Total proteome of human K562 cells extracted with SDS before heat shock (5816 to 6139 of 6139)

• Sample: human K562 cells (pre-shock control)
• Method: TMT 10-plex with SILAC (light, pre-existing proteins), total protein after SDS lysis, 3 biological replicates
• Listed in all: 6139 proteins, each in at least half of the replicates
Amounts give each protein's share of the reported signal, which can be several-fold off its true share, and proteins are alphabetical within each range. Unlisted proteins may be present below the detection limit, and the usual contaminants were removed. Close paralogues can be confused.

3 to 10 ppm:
ABHD17A; ACP2; ACTMAP; AGFG2; ANKRD16; AP4M1; APPL2; ARNT; ATG101; AXIN1; AZGP1; BIN3; C15ORF41; CASKIN2; CCDC186; CCDC85C; CDC26; CDH6; CENPI; CENPO; CEP72; CEP85L; CLCN5; COA4; COP1; COX18; CPNE8.
CROCC2; CRTC2; CSPG4; CTIF; CTNNAL1; DAG1; DCAF11; DCAKD; DDR1; DNAJB2; DOK3; DPH3; DVL3; DYNC2LI1; E2F3; ETV6; F9; FOXRED2; FSIP2; GEMIN7; GFAP; GGT7; GNPDA2; GORAB; GPAT3; GSTM3; H0YIV9 (Glutamyl-tRNA(Gln) amidotransferase subunit C, mitochondrial).
HDAC4; HPS5; HSP90AB4P; IFT56; IGFBP4; INPP5A; INPP5K; IRS2; ISCA1; ITFG2; ITPKC; KAT5; KLHL36; KLHL7; KMT2E; LAMTOR5; LCOR; LIMD2; LPCAT4; LRMP; MED22; MED30; MED8; MFGE8; MLXIP; MPHOSPH9; MRFAP1L2.
MRPL27; NCKAP1L; NDUFAF5; NEK4; NEU3; NFATC1; NR2F6; NXT2; ORAOV1; OVCA2; PANK2; PECAM1; PKN3; PKNOX1; PLBD1; PLCG2; PLEKHA3; PLVAP; POMT1; PPCDC; PPP1R14B; PRDM10; PRR14L; PSRC1; PTPRJ; PUSL1; RALGAPB.
RCN3; RGL2; RINL; RLIG1; RNF166; RNF34; RP9; SGO2; SGPL1; SLC15A4; SLC30A10; SLC30A7; SLC38A2; SNX18; SPRY4; SSBP3; SUCO; SYF2; TAB3; TBC1D22B; TCIRG1; THBS4; TMEM168; TMEM268; TMEM50B; TOR2A; TRAF3IP1.
TRIAP1; TRPM4; TSPAN31; TTC12; TUBA3C; TUBE1; TWNK; UGGT2; UGT8; UNG; USP13; UXS1; VAMP2; VAMP3; VPS13B; ZBTB14; ZNF445; ZNF511; ZNF740; ZNRF2; ZSCAN26.

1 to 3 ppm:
A0A096LNU2 (Protein LOC102723897); A2ML1; ACHE; AEBP2; ANGPTL2; ANKRD39; AP4B1; ARL6; ARSB; ATP9B; ATXN7L3; BDP1; BMPR1A; BTBD10; C1orf174; C1orf198; CACUL1; CAMKK2; CDC25B.
CDCA7; CDCP1; CDR2L; CENPT; CHCHD4; CHPF2; CLCN2; CMTR2; COCH; COL10A1; CP; CSNK1E; DAAM1; DAGLB; DFFB; DLG3; DNAJC14; DUS2; EDEM1.
ENOX2; EVI2B; FAM117A; FAM65A; FANCA; FANCB; FBXL4; FLYWCH1; FMOD; FNBP1L; FOPNL; GALNT6; GATAD1; GCFC2; GEN1; GFER; GON4L; GP2; ING4.
JADE2; JMJD4; KATNBL1; KCNN4; KCT2; KCTD20; KIFC3; KMT5C; KYNU; LARP1B; LLGL2; LRRC4B; LRRC8C; LRRC8E; MAP2K5; MAP4K5; MAST2; METTL15; METTL18.
METTL2A; MEX3A; MEX3B; MFSD12; MMADHC; MTRF1; MYLK3; NBR1; NCS1; NDEL1; NEK2; NIPA2; NOMO1; OLFML3; ORMDL3; OSGEPL1; PABIR1; PABIR2; PDE4A.
PEAK1; PHF21A; PIAS4; PIP5K1A; PKP1; PLEKHJ1; POC1B-GALNT4; POGK; RAD51B; RAPGEF1; RBM47; RCHY1; RIC1; RLF; RNF10; RNF146; RNF170; ROBO2; RPP25.
RUNDC1; SARAF; SDHAF3; SECISBP2; SELT; SIKE1; SKI; SLC20A2; SLC40A1; SPRED1; TAX1BP3; TBC1D10A; TBKBP1; TBRG1; TDRD7; TMEM50A; TMPPE; TPRN; TWSG1.
URM1; USP33; WDR47; XRCC3; YBEY; ZFYVE26; ZNF101; ZNF346; ZNF414; ZSCAN5A.

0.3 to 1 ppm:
CLIP2; DERL2; DGCR6L; DNM3; FAM219A; GNPTAB; JAK1; KAT2A; KHNYN; LRRC8D; MAPK7; MUS81; NAGPA; OTUD3; RAD54L; RBBP8; RELT; SALL2; SEC22A; SLC35F2; STX11; ZNF316.

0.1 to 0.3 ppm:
ABCD4; NDFIP2; SLC39A1.